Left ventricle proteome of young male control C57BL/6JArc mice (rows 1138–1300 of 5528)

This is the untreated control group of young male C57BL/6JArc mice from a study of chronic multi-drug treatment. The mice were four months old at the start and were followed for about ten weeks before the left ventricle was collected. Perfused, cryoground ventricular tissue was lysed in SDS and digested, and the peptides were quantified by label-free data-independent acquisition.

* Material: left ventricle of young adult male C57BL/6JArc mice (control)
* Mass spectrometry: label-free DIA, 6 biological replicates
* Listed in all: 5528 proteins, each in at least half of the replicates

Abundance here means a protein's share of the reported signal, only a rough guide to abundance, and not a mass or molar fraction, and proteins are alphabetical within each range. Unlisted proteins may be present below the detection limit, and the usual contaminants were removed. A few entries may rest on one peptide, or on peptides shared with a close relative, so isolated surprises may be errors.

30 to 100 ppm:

| gene name | description |
| --- | --- |
| Aamdc | Mth938 domain-containing protein |
| Abracl | Costars family protein ABRACL |
| Acot1 | Acyl-coenzyme A thioesterase 1 |
| Acot7 | Cytosolic acyl coenzyme A thioester hydrolase |
| Acot9 | Acyl-coenzyme A thioesterase 9, mitochondrial |
| Adh1 | Alcohol dehydrogenase 1 |
| Akap1 | A-kinase anchor protein 1, mitochondrial |
| Akr1e2 | 1,5-anhydro-D-fructose reductase |
| Aldh1l1 | Cytosolic 10-formyltetrahydrofolate dehydrogenase |
| Aldob | Fructose-bisphosphate aldolase B |
| Ank2 | Ankyrin-2 |
| Anxa4 | Annexin A4 |
| Ap2a1 | AP-2 complex subunit alpha-1 |
| Apip | Methylthioribulose-1-phosphate dehydratase |
| Apmap | Adipocyte plasma membrane-associated protein |
| Apoe | Apolipoprotein E |
| Arpc3 | Actin-related protein 2/3 complex subunit 3 |
| Asph | Aspartyl/asparaginyl beta-hydroxylase |
| Atp1b3 | Sodium/potassium-transporting ATPase subunit beta-3 |
| Atp4a | Potassium-transporting ATPase alpha chain 1 |
| Atpaf2 | ATP synthase mitochondrial F1 complex assembly factor 2 |
| Bag2 | BAG family molecular chaperone regulator 2 |
| Banf1 | Barrier-to-autointegration factor |
| Bcs1l | Mitochondrial chaperone BCS1 |
| Blvra | Biliverdin reductase A |
| Blvrb | Flavin reductase (NADPH) |
| Ca4 | Carbonic anhydrase 4 |
| Cacna2d1 | Voltage-dependent calcium channel subunit alpha-2/delta-1 |
| Cand1 | Cullin-associated NEDD8-dissociated protein 1 |
| Capza1 | F-actin-capping protein subunit alpha-1 |
| Cars2 | Probable cysteine--tRNA ligase, mitochondrial |
| Cav2 | Caveolin-2 |
| Cisd2 | CDGSH iron-sulfur domain-containing protein 2 |
| Cops4 | COP9 signalosome complex subunit 4 |
| Cops8 | COP9 signalosome complex subunit 8 |
| Cox7a2l | Cytochrome c oxidase subunit 7A2-like, mitochondrial |
| Cpox | Oxygen-dependent coproporphyrinogen-III oxidase, mitochondrial |
| Cse1l | Exportin-2 |
| Csrp1 | Cysteine and glycine-rich protein 1 |
| Ctnna3 | Catenin alpha-3 |
| Cyb5r1 | NADH-cytochrome b5 reductase 1 |
| Cygb | Cytoglobin |
| Dcakd | Dephospho-CoA kinase domain-containing protein |
| Ddb1 | DNA damage-binding protein 1 |
| Ddost | Dolichyl-diphosphooligosaccharide--protein glycosyltransferase 48 kDa subunit |
| Dhx9 | ATP-dependent RNA helicase A |
| Dip2b | Disco-interacting protein 2 homolog B |
| Dnaja4 | DnaJ homolog subfamily A member 4 |
| Dnajb2 | DnaJ homolog subfamily B member 2 |
| Dnajc11 | DnaJ homolog subfamily C member 11 |
| Dnm2 | Dynamin-2 |
| Dusp3 | Dual specificity protein phosphatase 3 |
| Eif1 | Eukaryotic translation initiation factor 1 |
| Eif3h | Eukaryotic translation initiation factor 3 subunit H |
| Eif3j1/Eif3j2 | Eukaryotic translation initiation factor 3 subunit J-A |
| Eml1 | Echinoderm microtubule-associated protein-like 1 |
| Etf1 | Eukaryotic peptide chain release factor subunit 1 |
| Etfrf1 | Electron transfer flavoprotein regulatory factor 1 |
| Ewsr1 | RNA-binding protein EWS |
| Fbp2 | Fructose-1,6-bisphosphatase isozyme 2 |
| Fdxr | NADPH:adrenodoxin oxidoreductase, mitochondrial |
| Fgf1 | Fibroblast growth factor 1 |
| Fmc1 | Protein FMC1 homolog |
| G3bp1 | Ras GTPase-activating protein-binding protein 1 |
| Galm | Galactose mutarotase |
| Get3 | ATPase GET3 |
| Glrx | Glutaredoxin-1 |
| Gpc1 | Glypican-1 |
| Gstm7 | Glutathione S-transferase Mu 7 |
| H2-D1 | H-2 class I histocompatibility antigen, D-B alpha chain |
| Hnrnpl | Heterogeneous nuclear ribonucleoprotein L |
| Hp1bp3 | Heterochromatin protein 1-binding protein 3 |
| Itpa | Inosine triphosphate pyrophosphatase |
| Kras | GTPase KRas |
| Lamp2 | Lysosome-associated membrane glycoprotein 2 |
| Lars2 | Probable leucine--tRNA ligase, mitochondrial |
| Ldhd | Probable D-lactate dehydrogenase, mitochondrial |
| Lman1 | Protein ERGIC-53 |
| Lman2 | Vesicular integral-membrane protein VIP36 |
| Lmnb2 | Lamin-B2 |
| Lmod2 | Leiomodin-2 |
| Lnpep | Leucyl-cystinyl aminopeptidase |
| Lpp | Lipoma-preferred partner homolog |
| Ltf | Lactotransferrin |
| Lyrm4 | LYR motif-containing protein 4 |
| Map7d1 | MAP7 domain-containing protein 1 |
| Mapre1 | Microtubule-associated protein RP/EB family member 1 |
| Mavs | Mitochondrial antiviral-signaling protein |
| Mien1 | Migration and invasion enhancer 1 |
| Mpst | 3-mercaptopyruvate sulfurtransferase |
| Mrpl23 | Large ribosomal subunit protein uL23m |
| Mrpl24 | Large ribosomal subunit protein uL24m |
| Mrpl47 | Large ribosomal subunit protein uL29m |
| Mrpl49 | Large ribosomal subunit protein mL49 |
| Mrps27 | Small ribosomal subunit protein mS27 |
| Mrps30 | Large ribosomal subunit protein mL65 |
| Mrps5 | Small ribosomal subunit protein uS5m |
| Mrps9 | Small ribosomal subunit protein uS9m |
| Mvp | Major vault protein |
| Myh14 | Myosin-14 |
| Myzap | Myocardial zonula adherens protein |
| Ncl | Nucleolin |
| Nedd8 | Ubiquitin-like protein NEDD8 |
| Nherf2 | Na(+)/H(+) exchange regulatory cofactor NHE-RF2 |
| Nipa1 | Magnesium transporter NIPA1 |
| Nme1 | Nucleoside diphosphate kinase A |
| Nsfl1c | NSFL1 cofactor p47 |
| Oxa1l | Mitochondrial inner membrane protein OXA1L |
| Oxsr1 | Serine/threonine-protein kinase OSR1 |
| Pabpc1 | Polyadenylate-binding protein 1 |
| Palld | Palladin |
| Pam16 | Mitochondrial import inner membrane translocase subunit TIM16 |
| Parl | Presenilin-associated rhomboid-like protein, mitochondrial |
| Pdcd5 | Programmed cell death protein 5 |
| Pdk4 | [Pyruvate dehydrogenase (acetyl-transferring)] kinase isozyme 4, mitochondrial |
| Pitrm1 | Presequence protease, mitochondrial |
| Plg | Plasminogen |
| Plin2 | Perilipin-2 |
| Pnpt1 | Polyribonucleotide nucleotidyltransferase 1, mitochondrial |
| Popdc2 | Popeye domain-containing protein 2 |
| Ppm1a | Protein phosphatase 1A |
| Ppm1b | Protein phosphatase 1B |
| Ppp1ca | Serine/threonine-protein phosphatase PP1-alpha catalytic subunit |
| Ppp1r3a | Protein phosphatase 1 regulatory subunit 3A |
| Ppp1r7 | Protein phosphatase 1 regulatory subunit 7 |
| Prkag1 | 5'-AMP-activated protein kinase subunit gamma-1 |
| Psmd6 | 26S proteasome non-ATPase regulatory subunit 6 |
| Psmd8 | 26S proteasome non-ATPase regulatory subunit 8 |
| Psme2 | Proteasome activator complex subunit 2 |
| Pten | Phosphatidylinositol 3,4,5-trisphosphate 3-phosphatase and dual-specificity protein phosphatase PTEN |
| Ptpa | Serine/threonine-protein phosphatase 2A activator |
| Ptpn11 | Tyrosine-protein phosphatase non-receptor type 11 |
| Pxmp2 | Peroxisomal membrane protein 2 |
| Rab5c | Ras-related protein Rab-5C |
| Rdh14 | Retinol dehydrogenase 14 |
| Rdx | Radixin |
| Rhot1 | Mitochondrial Rho GTPase 1 |
| Rnpep | Aminopeptidase B |
| Rpn1 | Dolichyl-diphosphooligosaccharide--protein glycosyltransferase subunit 1 |
| Rps10 | Small ribosomal subunit protein eS10 |
| Rps29 | Small ribosomal subunit protein uS14 |
| Rrad | GTP-binding protein RAD |
| Rufy1 | RUN and FYVE domain-containing protein 1 |
| S100a10 | Protein S100-A10 |
| Sec31b | Protein transport protein Sec31B |
| Serhl | Serine hydrolase-like protein |
| Serpina1e | Alpha-1-antitrypsin 1-5 |
| Slc12a7 | Solute carrier family 12 member 7 |
| Slc25a46 | Mitochondrial outer membrane protein SLC25A46 |
| Spryd4 | SPRY domain-containing protein 4 |
| Sptb | Spectrin beta chain, erythrocytic |
| Srsf3 | Serine/arginine-rich splicing factor 3 |
| Stx12 | Syntaxin-12 |
| Supv3l1 | ATP-dependent RNA helicase SUPV3L1, mitochondrial |
| Synpo2 | Synaptopodin-2 |
| Tars2 | Threonine--tRNA ligase, mitochondrial |
| Tigar | Fructose-2,6-bisphosphatase TIGAR |
| Timm8a1 | Mitochondrial import inner membrane translocase subunit Tim8 A |
| Tmed10 | Transmembrane emp24 domain-containing protein 10 |
| Tmem182 | Transmembrane protein 182 |
| Tomm70 | Mitochondrial import receptor subunit TOM70 |
| Vps16 | Vacuolar protein sorting-associated protein 16 homolog |
| Vps29 | Vacuolar protein sorting-associated protein 29 |